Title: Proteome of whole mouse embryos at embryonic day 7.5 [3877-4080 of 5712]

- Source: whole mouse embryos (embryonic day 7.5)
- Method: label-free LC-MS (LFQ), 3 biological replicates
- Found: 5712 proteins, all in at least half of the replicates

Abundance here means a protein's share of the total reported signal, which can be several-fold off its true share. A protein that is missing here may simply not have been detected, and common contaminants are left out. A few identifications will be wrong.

Wdfy1 (WD repeat and FYVE domain-containing protein 1): 11 ppm; Pomp (Proteasome maturation protein): 11 ppm; Men1 (Menin): 11 ppm; Gcfc2 (Intron Large complex component GCFC2): 11 ppm; Tram1 (Translocating chain-associated membrane protein 1): 11 ppm; Znf830 (Zinc finger protein 830): 11 ppm; Csnk1g3 (Casein kinase I isoform gamma-3): 11 ppm; Ssna1 (Microtubule nucleation factor SSNA1): 11 ppm; Spag9 (C-Jun-amino-terminal kinase-interacting protein 4): 11 ppm; Acad11 (Acyl-CoA dehydrogenase family member 11): 11 ppm; Afg3l1 (Mitochondrial inner membrane m-AAA protease component AFG3L1): 11 ppm; Jade3 (Protein Jade-3): 11 ppm; Nucks1 (Nuclear ubiquitous casein and cyclin-dependent kinase substrate 1): 11 ppm; Atg2b (Autophagy-related protein 2 homolog B): 11 ppm; Baiap2l1 (BAR/IMD domain-containing adapter protein 2-like 1): 11 ppm; Exoc1 (Exocyst complex component 1): 11 ppm; Pygl (Glycogen phosphorylase, liver form): 11 ppm; Ccna2 (Cyclin-A2): 11 ppm; Fam107b (Protein FAM107B): 11 ppm; Camsap1 (Calmodulin-regulated spectrin-associated protein 1): 11 ppm; Gstz1 (Maleylacetoacetate isomerase): 11 ppm; Smad1 (Mothers against decapentaplegic homolog 1): 11 ppm; Ftsj1 (tRNA (cytidine(32)/guanosine(34)-2'-O)-methyltransferase): 11 ppm; Vwa5a (von Willebrand factor A domain-containing protein 5A): 11 ppm; Chuk (Inhibitor of nuclear factor kappa-B kinase subunit alpha): 11 ppm; Serpinc1 (Antithrombin-III): 11 ppm.
Dnajc24 (DnaJ homolog subfamily C member 24): 11 ppm; Pip4k2b (Phosphatidylinositol 5-phosphate 4-kinase type-2 beta): 11 ppm; Xxylt1 (Xyloside xylosyltransferase 1): 11 ppm; Pls1 (Plastin-1): 11 ppm; Nt5c3a (Cytosolic 5'-nucleotidase 3A): 11 ppm; Chchd5 (Coiled-coil-helix-coiled-coil-helix domain-containing protein 5): 11 ppm; Cd81 (CD81 antigen): 11 ppm; Tmem9 (Proton-transporting V-type ATPase complex assembly regulator TMEM9): 11 ppm, detected in 2 of 3; Ank2 (Ankyrin-2): 11 ppm; Plcd1 (1-phosphatidylinositol 4,5-bisphosphate phosphodiesterase delta-1): 11 ppm; Rnf25 (E3 ubiquitin-protein ligase RNF25): 11 ppm; Hexb (Beta-hexosaminidase subunit beta): 11 ppm; Cdk13 (Cyclin-dependent kinase 13): 11 ppm; Map6 (Microtubule-associated protein 6): 11 ppm; Setd7 (Histone-lysine N-methyltransferase SETD7): 11 ppm; Custos (Protein CUSTOS): 11 ppm; Cer1 (Cerberus): 11 ppm; Rwdd4 (RWD domain-containing protein 4): 11 ppm; Neu1 (Sialidase-1): 11 ppm; Tmem87a (Transmembrane protein 87A): 11 ppm; Epha4 (Ephrin type-A receptor 4): 11 ppm; Smn1 (Survival motor neuron protein): 11 ppm; Pggt1b (Geranylgeranyl transferase type-1 subunit beta): 11 ppm; Ankrd10 (Ankyrin repeat domain-containing protein 10): 11 ppm; Meaf6 (Chromatin modification-related protein MEAF6): 11 ppm; Lrrc42 (Leucine-rich repeat-containing protein 42): 11 ppm.
Riok3 (Serine/threonine-protein kinase RIO3): 11 ppm; Rab31 (Ras-related protein Rab-31): 11 ppm; Akirin2 (Akirin-2): 11 ppm; Lrch2 (Leucine-rich repeat and calponin homology domain-containing protein 2): 11 ppm; Pdcl (Phosducin-like protein): 11 ppm; Araf (Serine/threonine-protein kinase A-Raf): 11 ppm; Scaf4 (SR-related and CTD-associated factor 4): 11 ppm; Phc1 (Polyhomeotic-like protein 1): 11 ppm; Abcd4 (Lysosomal cobalamin transporter ABCD4): 11 ppm; Lgalsl (Galectin-related protein): 11 ppm; Gadd45gip1 (Large ribosomal subunit protein mL64): 11 ppm; Dennd10 (DENN domain-containing protein 10): 11 ppm; Suds3 (Sin3 histone deacetylase corepressor complex component SDS3): 11 ppm; Ints14 (Integrator complex subunit 14): 11 ppm; Pawr (PRKC apoptosis WT1 regulator protein): 11 ppm; Plekhf2 (Pleckstrin homology domain-containing family F member 2): 11 ppm; Serping1 (Plasma protease C1 inhibitor): 11 ppm; Aldh6a1 (Methylmalonate-semialdehyde/malonate-semialdehyde dehydrogenase [acylating], mitochondrial): 11 ppm; Phf8 (Histone lysine demethylase PHF8): 11 ppm; Igkv12-44 (Immunoglobulin kappa variable 12-44): 11 ppm; Gata4 (Transcription factor GATA-4): 11 ppm; Zfp644 (Zinc finger protein 644): 11 ppm; Mrpl32 (Large ribosomal subunit protein bL32m): 11 ppm; Yes1 (Tyrosine-protein kinase Yes): 11 ppm; Haus7 (HAUS augmin-like complex subunit 7): 11 ppm; Cds2 (Phosphatidate cytidylyltransferase 2): 11 ppm.
Rela (Transcription factor p65): 11 ppm; Katna1 (Katanin p60 ATPase-containing subunit A1): 11 ppm; Tmf1 (TATA element modulatory factor): 11 ppm; Ncoa3 (Nuclear receptor coactivator 3): 11 ppm; Slc35a4: 11 ppm; Tasor (Protein TASOR): 11 ppm; Tsc2 (Tuberin): 11 ppm; Ercc2 (General transcription and DNA repair factor IIH helicase subunit XPD): 11 ppm; Lmf2 (Lipase maturation factor 2): 10 ppm; Mzt2 (Mitotic-spindle organizing protein 2): 10 ppm; Paat (ATPase PAAT): 10 ppm; Rfx1 (MHC class II regulatory factor RFX1): 10 ppm; Tagln (Transgelin): 10 ppm; Tonsl (Tonsoku-like protein): 10 ppm; Mrps25 (Small ribosomal subunit protein mS25): 10 ppm; Nsun5 (28S rRNA (cytosine-C(5))-methyltransferase): 10 ppm; Fpgs (Folylpolyglutamate synthase, mitochondrial): 10 ppm; Shq1 (Protein SHQ1 homolog): 10 ppm; Tlk1 (Serine/threonine-protein kinase tousled-like 1): 10 ppm; Zfpl1 (Zinc finger protein-like 1): 10 ppm; Tlk2 (Serine/threonine-protein kinase tousled-like 2): 10 ppm; Cep192 (Centrosomal protein 192): 10 ppm; Vps37b (Vacuolar protein sorting-associated protein 37B): 10 ppm; Gcsh (Glycine cleavage system H protein, mitochondrial): 10 ppm; Agpat1 (1-acyl-sn-glycerol-3-phosphate acyltransferase alpha): 10 ppm; Ube2d1 (Ubiquitin-conjugating enzyme E2 D1): 10 ppm, detected in 2 of 3.
Aven (Cell death regulator Aven): 10 ppm; Ccdc85c (Coiled-coil domain-containing protein 85C): 10 ppm; Zbed6 (Zinc finger BED domain-containing protein 6): 10 ppm; Tfdp1 (Transcription factor Dp-1): 10 ppm; Terf1 (Telomeric repeat-binding factor 1): 10 ppm; Ptges2 (Prostaglandin E synthase 2): 10 ppm; Pofut1 (GDP-fucose protein O-fucosyltransferase 1): 10 ppm; Ubn2 (Ubinuclein-2): 10 ppm; Ambra1 (Activating molecule in BECN1-regulated autophagy protein 1): 10 ppm; Cbr4 (3-oxoacyl-[acyl-carrier-protein] reductase): 10 ppm; Commd2 (COMM domain-containing protein 2): 10 ppm; Mtmr2 (Phosphatidylinositol-3,5-bisphosphate 3-phosphatase MTMR2): 10 ppm; Ndrg2 (Protein NDRG2): 10 ppm; Cdca5 (Sororin): 10 ppm; Greb1 (Protein GREB1): 10 ppm; Ptpn9 (Tyrosine-protein phosphatase non-receptor type 9): 10 ppm; Rbm45 (RNA-binding protein 45): 10 ppm; Gm6710 (Predicted gene 14391): 10 ppm; Mcat (Malonyl-CoA-acyl carrier protein transacylase, mitochondrial): 10 ppm; Nt5c (5'(3')-deoxyribonucleotidase, cytosolic type): 10 ppm; Srpk2 (SRSF protein kinase 2): 10 ppm; Palm (Paralemmin-1): 10 ppm; Yju2 (Splicing factor YJU2): 10 ppm; Med8 (Mediator of RNA polymerase II transcription subunit 8): 10 ppm; Nudt14 (Uridine diphosphate glucose pyrophosphatase NUDT14): 10 ppm; Gon4l (GON-4-like protein): 10 ppm.
Upf3b (UPF3 regulator of nonsense transcripts homolog B (yeast)): 10 ppm; Txnrd2 (Thioredoxin reductase 2, mitochondrial): 10 ppm; Coro1a (Coronin): 10 ppm; Selenof (Selenoprotein F): 10 ppm; Lzic (Protein LZIC): 10 ppm; Gosr2 (Golgi SNAP receptor complex member 2): 10 ppm; Gpx8 (Probable glutathione peroxidase 8): 10 ppm; Htra2 (Serine protease HTRA2, mitochondrial): 10 ppm; Map2k7 (Dual specificity mitogen-activated protein kinase kinase 7): 10 ppm; Tbc1d5 (TBC1 domain family member 5): 10 ppm; Sigmar1 (Sigma non-opioid intracellular receptor 1): 10 ppm; Elp5 (Elongator complex protein 5): 10 ppm; Jmjd1c (Probable JmjC domain-containing histone demethylation protein 2C): 10 ppm; Gins3 (DNA replication complex GINS protein PSF3): 10 ppm; Gba1 (Lysosomal acid glucosylceramidase): 10 ppm; Elovl5 (Very long chain fatty acid elongase 5): 10 ppm; Rpp14 (Ribonuclease P protein subunit p14): 10 ppm; Dock6 (Dedicator of cytokinesis protein 6): 10 ppm; Med28 (Mediator of RNA polymerase II transcription subunit 28): 10 ppm; Alpl (Alkaline phosphatase, tissue-nonspecific isozyme): 10 ppm; Limk2 (LIM domain kinase 2): 10 ppm; Mrpl50 (Large ribosomal subunit protein mL50): 10 ppm; Mrps17 (Small ribosomal subunit protein uS17m): 10 ppm; Ormdl1 (ORM1-like protein 1): 10 ppm; Fstl1 (Follistatin-related protein 1): 9.9 ppm; Carhsp1 (Calcium-regulated heat stable protein 1): 9.9 ppm, detected in 2 of 3.
Akap1 (A-kinase anchor protein 1, mitochondrial): 9.9 ppm; Yipf3 (Protein YIPF3): 9.9 ppm; Spen (Msx2-interacting protein): 9.9 ppm; Ada (Adenosine deaminase): 9.9 ppm; Zfp217 (Zinc finger protein 217): 9.9 ppm; Jagn1 (Protein jagunal homolog 1): 9.9 ppm; Mrps2 (Small ribosomal subunit protein uS2m): 9.9 ppm; Dnmt3l (DNA (cytosine-5)-methyltransferase 3-like): 9.9 ppm; Setx (Probable helicase senataxin): 9.9 ppm; Zfp292 (Zinc finger protein 292): 9.9 ppm; Gripap1 (GRIP1-associated protein 1): 9.9 ppm; Wrnip1 (ATPase WRNIP1): 9.8 ppm; Coq9 (Ubiquinone biosynthesis protein COQ9, mitochondrial): 9.8 ppm; Xylb (Xylulose kinase): 9.8 ppm, detected in 2 of 3; Cdyl (Chromodomain Y-like protein): 9.8 ppm; Hmg20a (High mobility group protein 20A): 9.8 ppm; Maea (E3 ubiquitin-protein transferase MAEA): 9.8 ppm; N4bp1 (NEDD4-binding protein 1): 9.8 ppm; Ppp4r3b (Serine/threonine-protein phosphatase 4 regulatory subunit 3B): 9.8 ppm; Mapk9 (Mitogen-activated protein kinase 9): 9.8 ppm; Exoc7 (Exocyst complex component 7): 9.8 ppm; Coq6 (Ubiquinone biosynthesis monooxygenase COQ6, mitochondrial): 9.8 ppm; Acp6 (Lysophosphatidic acid phosphatase type 6): 9.8 ppm; Ice1 (Little elongation complex subunit 1): 9.8 ppm; Cdk8/Cdk19 (Cyclin-dependent kinase 8): 9.8 ppm; Rabggtb (Geranylgeranyl transferase type-2 subunit beta): 9.8 ppm.
Atl3 (Atlastin-3): 9.7 ppm; Terf2ip (Telomeric repeat-binding factor 2-interacting protein 1): 9.7 ppm; Vps4a (Vacuolar protein sorting-associated protein 4A): 9.7 ppm, detected in 2 of 3; Acap2 (Arf-GAP with coiled-coil, ANK repeat and PH domain-containing protein 2): 9.7 ppm; Slain2 (SLAIN motif-containing protein 2): 9.7 ppm; Znf428 (Zinc finger protein 428): 9.7 ppm; Zbtb9 (Zinc finger and BTB domain-containing protein 9): 9.7 ppm; Diablo (Diablo IAP-binding mitochondrial protein): 9.6 ppm, detected in 2 of 3; Naa11 (N-alpha-acetyltransferase 11): 9.6 ppm; Prodh (Proline dehydrogenase 1, mitochondrial): 9.6 ppm; Kat2a (Histone acetyltransferase KAT2A): 9.6 ppm; Ethe1 (Persulfide dioxygenase ETHE1, mitochondrial): 9.6 ppm; Fgd1 (FYVE, RhoGEF and PH domain-containing protein 1): 9.6 ppm, detected in 2 of 3; Zng1 (Zinc-regulated GTPase metalloprotein activator 1): 9.6 ppm; Colec12 (Collectin-12): 9.6 ppm; Smtnl2 (Smoothelin-like protein 2): 9.6 ppm; Ndufaf4 (NADH dehydrogenase [ubiquinone] 1 alpha subcomplex assembly factor 4): 9.6 ppm; Ccdc88a (Girdin): 9.6 ppm; Hras (GTPase HRas): 9.6 ppm; Ppp1r11 (E3 ubiquitin-protein ligase PPP1R11): 9.6 ppm; Pycard (Apoptosis-associated speck-like protein containing a CARD): 9.6 ppm; Wipf2 (WAS/WASL-interacting protein family member 2): 9.6 ppm.